**Caenorhabditis elegans LIN-24 (Twenty-four) Like (lntl-1)**

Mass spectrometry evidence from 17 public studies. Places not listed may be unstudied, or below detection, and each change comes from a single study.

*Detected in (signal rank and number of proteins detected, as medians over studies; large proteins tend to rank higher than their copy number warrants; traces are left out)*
  whole animal  #2400 of 5000 (3 studies, 2400 to 2900)
  young adult  #2500 of 5200 (2 studies, 1900 to 3200)
  whole organism  #2400 of 4500 (4 studies, 2100 to 2900)
  whole body  #2700 of 5100 (4 studies, 2400 to 3000)
  dauer larva  #2100 of 3100 (1 study)

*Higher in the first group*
  adult day 10 vs adult day 1 — single whole adult Caenorhabditis elegans worms — 2.6-fold (n=10)
  adult day 10 vs adult day 5 — single whole adult Caenorhabditis elegans worms — 2.2-fold (n=10)
  day 6 vs day 0, wild type — insoluble protein aggregates from Caenorhabditis elegans — 2.8-fold (n=3)
  added Sip1 vs no added chaperone — insoluble fraction of lysate from non-synchronized hsp-17 deletion Caenorhabditis elegans heated at 37 °C — 2.6-fold (n=4)
  day 15 vs day 1 of adulthood, wild type — whole adult C. elegans worms — 1.9-fold (n=4)
  adult day 12 vs adult day 2, both control RNAi — whole adult Caenorhabditis elegans worms fed E. coli HT115 — 1.5-fold (n=5)
  200 µg/mL silica nanoparticles vs water mock control — whole 4-day-old adult Caenorhabditis elegans EG1285 unc-47p::GFP GABAergic reporter worms — 1.5-fold (n=6)

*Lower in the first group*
  added Hsp17 vs no added chaperone — soluble fraction of lysate from non-synchronized hsp-17 deletion Caenorhabditis elegans heated at 37 °C — 2-fold (n=4)
  added Sip1 vs no added chaperone — soluble fraction of lysate from non-synchronized hsp-17 deletion Caenorhabditis elegans heated at 37 °C — 1.6-fold (n=4)